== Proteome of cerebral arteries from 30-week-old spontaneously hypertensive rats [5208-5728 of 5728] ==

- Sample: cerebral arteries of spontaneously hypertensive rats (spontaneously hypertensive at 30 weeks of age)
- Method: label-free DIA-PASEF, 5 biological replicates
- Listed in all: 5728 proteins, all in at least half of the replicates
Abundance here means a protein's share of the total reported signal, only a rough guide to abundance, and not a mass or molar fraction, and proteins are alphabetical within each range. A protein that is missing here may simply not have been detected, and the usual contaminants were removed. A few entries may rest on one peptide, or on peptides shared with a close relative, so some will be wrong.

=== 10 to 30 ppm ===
- Adgre1 (Adhesion G protein-coupled receptor E2)
- Adrm1 (Proteasomal ubiquitin receptor ADRM1)
- Aldh1l2
- Alkbh7
- Ambp (Protein AMBP)
- Ankrd28
- Arg1 (Arginase-1)
- Arhgef10l
- Arhgef6 (Rho guanine nucleotide exchange factor 6)
- Bbs2 (BBSome complex member BBS2)
- Bbs7
- Bcas1 (Breast carcinoma-amplified sequence 1 homolog)
- Carnmt1 (Carnosine N-methyltransferase)
- Cbln1 (Cerebellin-1)
- Cd55
- Cdc40
- Cdk9 (Cyclin-dependent kinase 9)
- Cfdp1 (Craniofacial development protein 1)
- Coa4
- Cpt1c (Palmitoyl thioesterase CPT1C)
- Cspg5 (Chondroitin sulfate proteoglycan 5)
- Ctla2a
- Ctr9
- Cyp27a1 (Sterol 26-hydroxylase, mitochondrial)
- Degs2 (Sphingolipid delta(4)-desaturase/C4-monooxygenase DES2)
- Dhrs11
- Dipk1a
- Dnajc25 (DnaJ homolog subfamily C member 25)
- Dtd2
- Ecd
- Eif2d (Eukaryotic translation initiation factor 2D)
- Elp6 (Elongator complex protein 6)
- Evl (Ena/VASP-like protein)
- Exosc2
- F3 (Tissue factor)
- Fn3k
- Garre1
- Gbp5
- Gimap1
- Gimap4 (GTPase IMAP family member 4)
- Gnpda1
- Golga1
- Gp5 (Platelet glycoprotein V)
- Grin2c (Glutamate receptor ionotropic, NMDA 2C)
- Hdac1 (Histone deacetylase 1)
- Heatr5a
- Hils1
- Ifit1
- Ifnar2
- Ift172 (Intraflagellar transport protein 172 homolog)
- Ift46 (Intraflagellar transport protein 46 homolog)
- Ift56 (Intraflagellar transport protein 56)
- Ikbkb (Inhibitor of nuclear factor kappa-B kinase subunit beta)
- Inhca
- Iws1 (Protein IWS1 homolog)
- Larp4b
- LOC103691563
- Magi3 (Membrane-associated guanylate kinase, WW and PDZ domain-containing protein 3)
- Map2k6
- Mindy2
- Mitd1 (MIT domain-containing protein 1)
- Moxd1
- Mrpl23 (Large ribosomal subunit protein uL23m)
- Mrpl44
- Mtfmt (Methionyl-tRNA formyltransferase, mitochondrial)
- Mtm1 (Myotubularin)
- Mtmr7
- Mtrf1
- Mvb12b
- N4bp2l2 (NEDD4-binding protein 2-like 2)
- Naa20
- Nacc1 (Nucleus accumbens-associated protein 1)
- Naprt (Nicotinate phosphoribosyltransferase)
- Ncbp1 (Nuclear cap-binding protein subunit 1)
- Ncbp2as2
- Nckap1l
- Nelfcd
- Nfkbia (NF-kappa-B inhibitor alpha)
- Nfkbib (NF-kappa-B inhibitor beta)
- Nmt2
- Nosip
- Npl (N-acetylneuraminate lyase)
- Nr2f2 (COUP transcription factor 2)
- Nudt12
- Opcml (Opioid-binding protein/cell adhesion molecule)
- Optn (Optineurin)
- Pag1 (Phosphoprotein associated with glycosphingolipid-enriched microdomains 1)
- Pde4d (3',5'-cyclic-AMP phosphodiesterase 4D)
- Phlda3 (Pleckstrin homology-like domain family A member 3)
- Plce1 (1-phosphatidylinositol 4,5-bisphosphate phosphodiesterase epsilon-1)
- Plekhf1 (Pleckstrin homology domain-containing family F member 1)
- Plekhg2
- Plekhh1
- Plekhm2
- Pmm1
- Polr2g (DNA-directed RNA polymerase II subunit RPB7)
- Ppp4c (Serine/threonine-protein phosphatase 4 catalytic subunit)
- Procr (Endothelial protein C receptor)
- Prpf18 (Pre-mRNA-splicing factor 18)
- Pten (Phosphatidylinositol 3,4,5-trisphosphate 3-phosphatase and dual-specificity protein phosphatase PTEN)
- Ptp4a2 (Protein tyrosine phosphatase type IVA 2)
- Ptprn (Receptor-type tyrosine-protein phosphatase-like N)
- Ptprs (Receptor-type tyrosine-protein phosphatase S)
- Rbm22 (Pre-mRNA-splicing factor RBM22)
- RGD1308134
- RGD1310429
- Rgs18 (Regulator of G-protein signaling 18)
- Rnf123 (E3 ubiquitin-protein ligase RNF123)
- Rnf2 (E3 ubiquitin-protein ligase RING2)
- Rpl8 (Large ribosomal subunit protein uL2)
- RT1-CE16
- Sdsl (Serine dehydratase-like)
- Sec14l2 (SEC14-like protein 2)
- Serinc5 (Serine incorporator 5)
- Sh3bp1 (SH3 domain-binding protein 1)
- Sidt2 (SID1 transmembrane family member 2)
- Slc18a3 (Vesicular acetylcholine transporter)
- Slc1a4
- Slc22a17 (Solute carrier family 22 member 17)
- Slc5a3
- Slc5a7 (High affinity choline transporter 1)
- Slc7a8 (Large neutral amino acids transporter small subunit 2)
- Snrpd2
- Snx14
- Snx29
- Snx7
- Suz12
- Szrd1 (SUZ RNA-binding domain-containing)
- Tacc2
- Tbc1d2 (TBC1 domain family member 2A)
- Tbc1d4
- Tmem63b
- Tmem9b
- Tmf1
- Tp53bp1
- Trio (Triple functional domain protein)
- Tsc22d3 (TSC22 domain family protein 3)
- Tspan5 (Tetraspanin-5)
- Txnip (Thioredoxin-interacting protein)
- Ubqln4
- Unc13d (Protein unc-13 homolog D)
- Use1
- Wdsub1 (WD repeat, SAM and U-box domain-containing protein 1)
- Wrnip1 (ATPase WRNIP1)
- Xrcc1 (DNA repair protein XRCC1)
- Xrcc4
- Zmiz1

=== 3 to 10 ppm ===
- AABR07026797.1
- Aar2
- Abcb6 (ATP-binding cassette sub-family B member 6)
- Abhd5 (1-acylglycerol-3-phosphate O-acyltransferase ABHD5)
- Adamts1 (A disintegrin and metalloproteinase with thrombospondin motifs 1)
- Adcyap1r1 (Pituitary adenylate cyclase-activating polypeptide type I receptor)
- Adgrg6
- Ag2 (Uncharacterized protein C11orf96 homolog)
- Aida
- Aktip (AKT-interacting protein)
- Alg1
- Amz2 (Archaemetzincin-2)
- Ankrd29
- Ap5s1
- Apbb1 (Amyloid beta precursor protein binding family B member 1)
- Apcs (Serum amyloid P-component)
- Apoa2 (Apolipoprotein A-II)
- Apoa4 (Apolipoprotein A-IV)
- Appl2 (DCC-interacting protein 13-beta)
- Arih2
- Arl6ip4 (ADP-ribosylation factor-like protein 6-interacting protein 4)
- Atg13
- Atg4b (Cysteine protease ATG4B)
- Atg4c
- Avl9
- B4gat1
- B9d2 (B9 domain-containing protein 2)
- Bace1 (Beta-secretase 1)
- Baiap2 (BAR/IMD domain-containing adapter protein 2)
- Bcl10 (B-cell lymphoma/leukemia 10)
- Bid (BH3-interacting domain death agonist)
- Bloc1s4
- Bmpr1a (Bone morphogenetic protein receptor type-1A)
- Borcs6 (BLOC-1-related complex subunit 6)
- Bzw2 (eIF5-mimic protein 1)
- Cacna1c (Voltage-dependent L-type calcium channel subunit alpha-1C)
- Camsap2 (Calmodulin-regulated spectrin-associated protein 2)
- Ccdc28a
- Ccdc9
- Ccn1 (CCN family member 1)
- Ccnyl1
- Cd4 (T-cell surface glycoprotein CD4)
- Cd84
- Cdc23
- Cdk18 (Cyclin-dependent kinase 18)
- Cfap36 (Cilia- and flagella-associated protein 36)
- Cfp
- Clcn7 (H(+)/Cl(-) exchange transporter 7)
- Cldn5 (Claudin-5)
- Cmtm3
- Cnot7
- Col16a1
- Cops9
- Cox7a1
- Crabp1 (Cellular retinoic acid-binding protein 1)
- Crebbp (Histone lysine acetyltransferase CREBBP)
- Crot (Peroxisomal carnitine O-octanoyltransferase)
- Crppa (D-ribitol-5-phosphate cytidylyltransferase)
- Cryzl1
- Csnk1g3 (Casein kinase I isoform gamma-3)
- Cstf2t
- Ctdspl
- Ctif
- Ctnnd2 (Catenin delta-2)
- Ctso
- Ctu2 (Cytoplasmic tRNA 2-thiolation protein 2)
- Cyp4f6 (Cytochrome P450 4F6)
- Cyth1 (Cytohesin-1)
- Dcp1a
- Dcp1b
- Ddr1 (Epithelial discoidin domain-containing receptor 1)
- Ddx19a
- Dennd6a
- Dgkg (Diacylglycerol kinase gamma)
- Dhrs3
- Dhx16
- Dkk3
- Dnaaf5
- Dpf2
- Drap1 (Dr1-associated corepressor)
- Dse
- Ecm2
- Efr3b
- Eif5 (Eukaryotic translation initiation factor 5)
- Emcn (Endomucin)
- Eno3 (Beta-enolase)
- Enpp2 (Autotaxin)
- Entpd4
- Epb41l5 (Band 4.1-like protein 5)
- Eri3
- F10 (Coagulation factor X)
- F12 (Coagulation factor XII)
- F9 (Coagulation factor IX)
- Fads1 (Acyl-CoA (8-3)-desaturase)
- Fads6
- Fam107a (Actin-associated protein FAM107A)
- Fam98c
- Fars2 (Phenylalanine--tRNA ligase, mitochondrial)
- Fbxl15 (F-box/LRR-repeat protein 15)
- Fem1a (Protein fem-1 homolog A)
- Fpgs
- Frrs1
- Fth1 (Ferritin heavy chain)
- Gabbr1 (Gamma-aminobutyric acid type B receptor subunit 1)
- Gad1 (Glutamate decarboxylase 1)
- Gamt (Guanidinoacetate N-methyltransferase)
- Gapdh-ps17
- Get1 (Guided entry of tail-anchored proteins factor 1)
- Gfod1
- Gimap8 (GTPase IMAP family member 8)
- Gimap9
- Gjc3
- Gng4
- Gnpat (Dihydroxyacetone phosphate acyltransferase)
- Gp2 (Pancreatic secretory granule membrane major glycoprotein GP2)
- Gp9
- Gpam (Glycerol-3-phosphate acyltransferase 1, mitochondrial)
- Gpld1 (Phosphatidylinositol-glycan-specific phospholipase D)
- Grb7 (Growth factor receptor-bound protein 7)
- Gucy2c (Guanylyl cyclase C)
- H1-1 (Histone H1.1)
- Hace1 (E3 ubiquitin-protein ligase HACE1)
- Herc3
- Hid1
- Hlcs
- Hsd11b1 (11-beta-hydroxysteroid dehydrogenase 1)
- Hsd17b7 (3-keto-steroid reductase/17-beta-hydroxysteroid dehydrogenase 7)
- Htra3 (Serine protease HTRA3)
- Igfbp6 (Insulin-like growth factor-binding protein 6)
- Igsf1 (Immunoglobulin superfamily member 1)
- Il34 (Interleukin-34)
- Inpp5b
- Inpp5e (Phosphatidylinositol polyphosphate 5-phosphatase type IV)
- Isg20
- Itga10
- Itih1
- Jpt1 (Jupiter microtubule associated homolog 1)
- Kazn (Kazrin)
- Kctd10 (BTB/POZ domain-containing adapter for CUL3-mediated RhoA degradation protein 3)
- Kctd7 (BTB/POZ domain-containing protein KCTD7)
- Kif1a (Kinesin-like protein KIF1A)
- Kifap3
- Laptm4a (Lysosomal-associated transmembrane protein 4A)
- Ldaf1 (Lipid droplet assembly factor 1)
- Lepr (Leptin receptor)
- Lgi1 (Leucine-rich glioma-inactivated protein 1)
- Lifr (Leukemia inhibitory factor receptor)
- Lmbrd1 (Lysosomal cobalamin transport escort protein LMBD1)
- LOC100910996
- LOC500959
- Lonp2 (Lon protease homolog 2, peroxisomal)
- Lsg1 (Large subunit GTPase 1 homolog)
- Ltbr
- Lyz1 (Lysozyme C-1)
- Map4k3 (Mitogen-activated protein kinase kinase kinase kinase 3)
- Mb (Myoglobin)
- Mblac1 (Metallo-beta-lactamase domain-containing protein 1)
- Mbnl1 (Muscleblind-like protein 1)
- Mdga2 (MAM domain-containing glycosylphosphatidylinositol anchor protein 2)
- Meak7
- Megf6 (Multiple epidermal growth factor-like domains protein 6)
- Megf9
- Mettl3
- Mgrn1 (E3 ubiquitin-protein ligase MGRN1)
- Mid2
- Mpo
- Mrpl30 (Large ribosomal subunit protein uL30m)
- Mrrf (Ribosome-recycling factor, mitochondrial)
- Myoz1
- Naa80
- Ncan (Neurocan core protein)
- Ncor2
- Ndst1 (Bifunctional heparan sulfate N-deacetylase/N-sulfotransferase 1)
- Ndufa3-ps3
- Nfic
- Nfx1
- Nfyc (Nuclear transcription factor Y subunit gamma)
- Nop2
- Npc1
- Npm1 (Nucleophosmin)
- Npr3 (Atrial natriuretic peptide receptor 3)
- Nrxn1
- Nsmce1 (Non-structural maintenance of chromosomes element 1 homolog)
- Nudt13
- Nufip2
- Ociad2
- Osbpl6
- Pard3 (Partitioning defective 3 homolog)
- Patl1 (Protein PAT1 homolog 1)
- Pcsk6 (Proprotein convertase subtilisin/kexin type 6)
- Pdxk (Pyridoxal kinase)
- Pex3 (Peroxisomal biogenesis factor 3)
- Phaf1 (Phagosome assembly factor 1)
- Phf23 (PHD finger protein 23)
- Phykpl
- Piezo1 (Piezo-type mechanosensitive ion channel component 1)
- Pigg
- Pign
- Pik3r2 (Phosphatidylinositol 3-kinase regulatory subunit beta)
- Pip5k1c (Phosphatidylinositol 4-phosphate 5-kinase type-1 gamma)
- Plcl1 (Inactive phospholipase C-like protein 1)
- Plpp1 (Phospholipid phosphatase 1)
- Plscr1 (Phospholipid scramblase 1)
- Plscr2
- Plxna4
- Pmp2
- Polr1d
- Ppie
- Ppm1h (Protein phosphatase 1H)
- Ppp1r13b
- Prex2
- Prkch (Protein kinase C eta type)
- Prl2a1 (Prolactin-2A1)
- Proc (Vitamin K-dependent protein C)
- Prorp (Mitochondrial ribonuclease P catalytic subunit)
- Prpf38a
- Prrc2c
- Pwp1
- Pxk (PX domain-containing protein kinase-like protein)
- Rab30
- Raly
- Rapgef2 (Rap guanine nucleotide exchange factor 2)
- Rasal1
- Rbbp4
- Rbm24 (RNA-binding protein 24)
- Rbm45 (RNA-binding protein 45)
- Rcbtb1
- Rchy1
- Retreg3
- Rgl2
- Rgs10 (Regulator of G-protein signaling 10)
- Rgs7bp (Regulator of G-protein signaling 7-binding protein)
- Rhbdd3 (Rhomboid domain-containing protein 3)
- Rhoj
- Rin1 (Ras and Rab interactor 1)
- Ripk2
- Rit1
- Rnf13 (E3 ubiquitin-protein ligase RNF13)
- Rogdi (Protein rogdi homolog)
- Rpap1 (RNA polymerase II-associated protein 1)
- Rph3a (Rabphilin-3A)
- Rpl27a (Large ribosomal subunit protein uL15)
- Rxrb (Retinoic acid receptor RXR-beta)
- Ryr1 (Ryanodine receptor 1)
- S100a3 (Protein S100-A3)
- Sbno1 (Protein strawberry notch homolog 1)
- Scube3
- Sdhd (Succinate dehydrogenase [ubiquinone] cytochrome b small subunit, mitochondrial)
- Senp2 (Sentrin-specific protease 2)
- Sephs2
- Serpina6 (Corticosteroid-binding globulin)
- Sf3b4 (Splicing factor 3B subunit 4)
- Sgip1 (SH3-containing GRB2-like protein 3-interacting protein 1)
- Sgsh
- Sgsm1
- Sgtb (Small glutamine-rich tetratricopeptide repeat-containing protein beta)
- Sh3bgrl2
- Sh3gl3 (Endophilin-A3)
- Shb
- She
- Sik3
- Sike1 (Suppressor of IKBKE 1)
- Sipa1l3
- Skap2 (Src kinase-associated phosphoprotein 2)
- Slc12a5 (Solute carrier family 12 member 5)
- Slc17a6 (Vesicular glutamate transporter 2)
- Slc1a5 (Neutral amino acid transporter B(0))
- Slc25a32
- Slc25a36
- Slc25a5 (ADP/ATP translocase 2)
- Slc29a2 (Equilibrative nucleoside transporter 2)
- Slc48a1 (Heme transporter HRG1)
- Slc5a11 (Sodium/myo-inositol cotransporter 2)
- Slc7a5 (Large neutral amino acids transporter small subunit 1)
- Smarcb1
- Snph (Syntaphilin)
- Snupn (Snurportin-1)
- Snx32
- Sorcs2
- Spen
- Sppl2a
- Sptbn2 (Spectrin beta chain, non-erythrocytic 2)
- Sqle (Squalene monooxygenase)
- Srcin1 (SRC kinase signaling inhibitor 1)
- Srpk1
- Srrm1
- Stat5a (Signal transducer and activator of transcription 5A)
- Stau1
- Stau2 (Double-stranded RNA-binding protein Staufen homolog 2)
- Stx11
- Stx18 (Syntaxin-18)
- Svip (Small VCP/p97-interacting protein)
- Syk (Tyrosine-protein kinase SYK)
- Sympk
- Synpr (Synaptoporin)
- Syt7 (Synaptotagmin-7)
- Taf5
- Tbc1d22a
- Tdrd3 (Tudor domain-containing protein 3)
- Tex10
- Thoc6 (THO complex subunit 6 homolog)
- Tia1
- Tle3 (Transducin-like enhancer protein 3)
- Tmem132a (Transmembrane protein 132A)
- Tmem156 (Transmembrane protein 156)
- Tmem176b (Transmembrane protein 176B)
- Top3b
- Tor4a
- Trappc5
- Trex1
- Trmt11 (tRNA (guanine(10)-N(2))-methyltransferase TRMT11)
- Tspan15
- Ttc17 (Tetratricopeptide repeat protein 17)
- Ttc23l
- Ttc4
- Tubal3
- Txndc15 (Thioredoxin domain-containing protein 15)
- Ubac1 (Ubiquitin-associated domain-containing protein 1)
- Ube2j2
- Ulk3 (Serine/threonine-protein kinase ULK3)
- Uros
- Usp32
- Usp40
- Vangl1
- Vmp1 (Vacuole membrane protein 1)
- Vtcn1 (V-set domain-containing T-cell activation inhibitor 1)
- Wasf1 (Actin-binding protein WASF1)
- Washc1 (WASH complex subunit 1)
- Wdfy3
- Wdr12 (Ribosome biogenesis protein WDR12)
- Wdr70 (WD repeat-containing protein 70)
- Whrn (Whirlin)
- Wnt5a (Protein Wnt-5a)
- Wnt5b
- Xpo4
- Xpo5
- Xylt2 (Xylosyltransferase 2)
- Yrdc (Threonylcarbamoyl-AMP synthase)
- Ythdf1
- Zer1
- Zfand1
- Zfand6 (AN1-type zinc finger protein 6)
- Zfp771
- Zfyve16
- Zfyve9
- Znf260 (Zinc finger protein 260)

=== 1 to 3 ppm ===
- Ankib1
- Chd5 (Chromodomain-helicase-DNA-binding protein 5)
- Cpeb4
- Cxxc1
- Dpp10 (Inactive dipeptidyl peptidase 10)
- Dync2li1 (Cytoplasmic dynein 2 light intermediate chain 1)
- Fam76a
- Gsdme
- Inip
- Kcnb1 (Potassium voltage-gated channel subfamily B member 1)
- LOC498555
- Lrrc45
- Lyrm9 (LYR motif-containing protein 9)
- Mknk1 (MAP kinase-interacting serine/threonine-protein kinase 1)
- Mospd1 (Motile sperm domain-containing protein 1)
- Nova2
- Nucks1 (Nuclear ubiquitous casein and cyclin-dependent kinase substrate 1)
- Orm1 (Alpha-1-acid glycoprotein)
- Pla2g2a (Phospholipase A2, membrane associated)
- Prom1
- Rab3ip (Rab-3A-interacting protein)
- Selp (P-selectin)
- Stard5
- Tmem168 (Transmembrane protein 168)
- Txnl4b
- Ubash3b
- Vit

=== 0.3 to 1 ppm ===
- Cracr2b (EF-hand calcium-binding domain-containing protein 4A)